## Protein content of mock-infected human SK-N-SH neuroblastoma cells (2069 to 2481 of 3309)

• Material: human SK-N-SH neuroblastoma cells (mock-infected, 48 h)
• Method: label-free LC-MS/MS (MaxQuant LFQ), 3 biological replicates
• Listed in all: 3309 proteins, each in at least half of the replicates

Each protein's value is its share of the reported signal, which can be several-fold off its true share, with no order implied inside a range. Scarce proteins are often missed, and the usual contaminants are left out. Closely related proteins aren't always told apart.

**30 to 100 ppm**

• AARS2
• ADD3
• ADSL
• ANKFY1
• ANPEP
• AP1G1
• AP2S1
• ARPC5L
• ASNS
• ATP6V1G1
• BRCC3
• BYSL
• CHCHD4
• CHID1
• CHLSN
• CIAO2B
• CISD1
• CLNS1A
• COA4
• COL6A1
• COX17
• CRAT
• CSK
• DCTD
• DENR
• DHRS4
• DLG1
• DNAJB6
• DNAJC11
• DPM3
• EIF2B3
• EIF4EBP1
• ELAVL3
• ENDOD1
• ENOPH1
• ERAP2
• ETHE1
• EXOSC5
• EXOSC9
• FKBP11
• GEMIN5
• GIPC1
• GLRX5
• GNAO1
• GNB4
• GOLGA2
• GOLGB1
• GOT1L1
• GPRIN1
• GUK1
• HDGFL3
• HMGN4
• HMOX2
• IAH1
• IMPDH1
• ISYNA1
• LSM12
• LSM14B
• LYRM7
• MAGEC1
• MAP2K1
• MFAP4
• MFF
• MRPL48
• MRPS35
• MTHFD2
• MYO6
• NCAPD2
• NDRG3
• NEU1
• NOL9
• NOP16
• NOSIP
• NPY
• NRP1
• NTPCR
• NUDT1
• OCC1
• PCDH10
• PEF1
• PIGS
• PMM2
• PNPLA6
• POGZ
• POLDIP3
• PPAT
• PPFIBP1
• PPP2R5D
• PPP4R2
• RAB13
• RALB
• RBBP5
• RBM15
• RBM22
• REXO2
• RHEB
• RIC8A
• RPP30
• RPS27L
• RTL1
• SARS2
• SEC63
• SPCS3
• SPTBN2
• STING1
• STK24
• STRN4
• STX4
• TAX1BP3
• TERF2IP
• TMA7
• TMED4
• TNPO3
• TSPO
• TSR1
• UQCRQ
• UTP4
• VPS45
• WDFY1
• WDR3
• YTHDC1

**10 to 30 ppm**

• AAAS
• ACACA
• ACOT13
• ACOX3
• ACP2
• ACTR1B
• ADGRL2
• ADPGK
• ADPRS
• AK4
• AKT1
• AKT1S1
• AMPD2
• ANXA3
• AP3S1
• APOO
• APP
• ARHGAP17
• ARL1
• ARPP19
• ATP2B1
• BABAM1
• BAG3
• BCAP29
• BCL2L13
• BCS1L
• BPHL
• BRD4
• BRK1
• CAMK2G
• CCDC12
• CCDC51
• CCDC6
• CD47
• CDC73
• CETN2
• CFDP1
• CHMP1A
• CIAO1
• CISD2
• CLASP2
• CNOT1
• CNPY4
• COA7
• COASY
• COPS7A
• COX20
• CPPED1
• CRELD2
• CSNK2A2
• CTCF
• CTNNA2
• CTSL
• CYGB
• CYRIB
• DAXX
• DCAF13
• DCTN4
• DDRGK1
• DDX47
• DECR2
• DHRS7
• DIAPH1
• DIDO1
• DKK3
• DNAJA3
• DNAJC9
• DNASE2
• DOCK11
• DRAP1
• DRG1
• EBP
• ECPAS
• EDEM3
• EHD4
• EIF2B2
• EIF4G3
• ELP1
• ELP2
• EMC7
• ENDOG
• EPS15L1
• ERAP1
• EXOSC1
• EXOSC10
• EXOSC7
• FAM136A
• FAM3C
• FAM98A
• FARP1
• FKBP14
• FKBP15
• FLAD1
• FLYWCH2
• FN3KRP
• FUCA2
• GAMT
• GFUS
• GIGYF2
• GLA
• GLUL
• GMPPB
• GPATCH4
• GPX7
• GPX8
• GRWD1
• GSTM2
• GTF3C2
• GTF3C3
• GYS1
• HAX1
• HCCS
• HDHD2
• HEATR1
• HK2
• HMBS
• HSDL1
• HSPA13
• HSPA14
• IBA57
• ILKAP
• INF2
• INIP
• INTS3
• IRF2BP1
• ISY1
• IWS1
• KLC2
• KRR1
• LAMP2
• LANCL2
• LAS1L
• LDLR
• LPCAT2
• LSM1
• LSM14A
• LZIC
• MAN2B1
• MAP2K6
• MAP4K4
• MCCC1
• MCMBP
• MEMO1
• MGME1
• MIA3
• MMS19
• MMTAG2
• MOV10
• MRPL30
• MRPL40
• MRPL52
• MRPL58
• MRPS11
• MRPS15
• MRPS7
• MT-ATP6
• MTCH1
• MXRA7
• NADK2
• NCAPD3
• NDUFA12
• NDUFA6
• NDUFAF2
• NDUFAF4
• NDUFB6
• NDUFS5
• NDUFV3
• NGDN
• NHERF2
• NHLRC2
• NOB1
• NOL10
• NOL7
• NT5C1A
• NUBP2
• NUDCD2
• NUDT19
• NUP210
• OGT
• OSBPL8
• PAIP1
• PBDC1
• PBRM1
• PCCB
• PIN4
• PKD2
• PLCG1
• PLPBP
• POGLUT1
• POLE3
• POLR2I
• POLR2L
• PPAN
• PPIL3
• PPP2R5E
• PPP4C
• PPP6R1
• PRKCI
• PRPSAP2
• PRRC2A
• PSMF1
• PTPN23
• RAB35
• RABL3
• RBM17
• RBM42
• RBMXL1
• RCC1L
• RFC3
• RING1
• RNASEH2A
• RNASET2
• RNF40
• RPE
• RPRD2
• RTN1
• SCAF4
• SCG2
• SDC1
• SEC24B
• SEL1L
• SGPL1
• SH3GLB1
• SIN3A
• SKIC2
• SLC2A1
• SLC39A14
• SMARCD2
• SMN1
• SNAP23
• SNAP25
• SNX5
• SPOUT1
• SPR
• SPRYD4
• SREK1
• SRP19
• SRSF4
• STAMBP
• STT3B
• STXBP3
• SURF4
• SYNJ2BP
• TAGLN3
• TARS2
• TBC1D5
• TCAF1
• TCF4
• TGFB1I1
• THOC7
• THUMPD1
• TM9SF4
• TMEM165
• TMEM263
• TMT1A
• TMTC3
• TMX4
• TNS3
• TOLLIP
• TOMM5
• TOMM6
• TOR1B
• TRIP13
• TRMT6
• TRMT61A
• TRNT1
• TSG101
• TSPYL5
• TTC9C
• TXNRD2
• UBA5
• UBAC2
• UBE2G2
• UBE2H
• UBE2Q1
• UBLCP1
• UBR7
• UBXN7
• UHRF1
• UNC45A
• UQCC2
• USP39
• VAMP7
• VPS25
• VPS4A
• XAB2
• YME1L1
• ZC3H15
• ZCCHC8
• ZNF428
• ZNRD2
• ZW10